== Mesothelin co-immunoprecipitating proteins in human NOMO-1 acute myeloid leukemia cells: wild type versus MSLN knockout ==

Mesothelin (MSLN) is a GPI-anchored cell-surface glycoprotein whose only previously described binding partner was the mucin MUC16 (CA125), and it is aberrantly expressed in some acute myeloid leukemias. This study proposes the Src-family kinase Lyn and the Gi alpha subunits GNAI1, GNAI2 and GNAI3 as new binding partners. Mesothelin was immunoprecipitated from whole-cell lysates of the monocytic AML line NOMO-1 and of an MSLN knockout derived from it. The knockout pull-down serves as a control for proteins that bind the antibody or beads without mesothelin.

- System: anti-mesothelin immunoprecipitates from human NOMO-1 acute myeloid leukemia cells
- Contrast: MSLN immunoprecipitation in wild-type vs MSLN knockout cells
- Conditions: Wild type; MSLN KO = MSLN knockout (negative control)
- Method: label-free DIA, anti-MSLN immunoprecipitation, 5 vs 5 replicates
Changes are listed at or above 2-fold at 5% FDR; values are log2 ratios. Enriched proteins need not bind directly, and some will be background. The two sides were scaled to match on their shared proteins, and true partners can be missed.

Of 390 proteins tested, 33 were enriched.

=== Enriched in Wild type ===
- PLAUR [Q03405]: +6.5, 5/5 agree
- MSLN [Q13421]: +6.5, 5/5 agree
- CD177 [Q8N6Q3]: +6.2, 5/5 agree
- CD14 [P08571]: +5.5, 5/5 agree
- BST1 [Q10588]: +5.3, 5/5 agree
- MYADM [Q96S97]: +5.1, 5/5 agree
- GNAI2 [P04899]: +5.0, 5/5 agree
- CD44 [P16070]: +4.5, 5/5 agree
- CD48 [P09326]: +4.2, 5/5 agree
- HLA-DRA [P01903]: +3.6, 5/5 agree
- GNAI3 [P08754]: +3.6, 5/5 agree
- GPC4 [O75487]: +3.6, 5/5 agree
- HLA-DRB1 [P01911]: +3.5, 5/5 agree
- CDK1 [P06493]: +3.5, 5/5 agree
- GNAI1 [P63096]: +3.3, 5/5 agree
- LGALS8 [O00214]: +3.3, 5/5 agree
- CPM [P14384]: +3.3, 5/5 agree
- LYN [P07948]: +2.8, 5/5 agree
- MUC13 [Q9H3R2]: +2.8, 5/5 agree
- LGALS3 [P17931]: +2.7, 5/5 agree
- LGALS9 [O00182]: +2.4, 5/5 agree
- LGALS1 [P09382]: +2.3, 5/5 agree
- LGALS9B [Q3B8N2]: +2.3, 5/5 agree
- ANPEP [P15144]: +2.2, 5/5 agree
- GLIPR2 [Q9H4G4]: +2.0, 5/5 agree
- BASP1 [P80723]: +2.0, 5/5 agree
- MELTF [P08582]: +1.9, 5/5 agree
- BLMH [Q13867]: +1.4, 5/5 agree
- HARS1 [P12081]: +1.4, 5/5 agree
- CCDC69 [A6NI79]: +1.4, 5/5 agree
- CYP51A1 [Q16850]: +1.4, 5/5 agree
- PSMA4 [P25789]: +1.3, 5/5 agree
- FBP1 [P09467]: +1.3, 5/5 agree

Many of the most enriched proteins are, like mesothelin itself, GPI-anchored surface proteins: PLAUR, CD177, CD14, BST1, CD48, GPC4, CPM and MELTF. Galectins, the Gi alpha subunits GNAI1-3 and the Src-family kinase LYN also appear, which fits co-purification of cholesterol-rich membrane microdomains along with any direct partners. The knockout cells may also differ from the parental cells in how much of some proteins, such as CD14 or HLA-DR, they express, which could add to the apparent enrichment.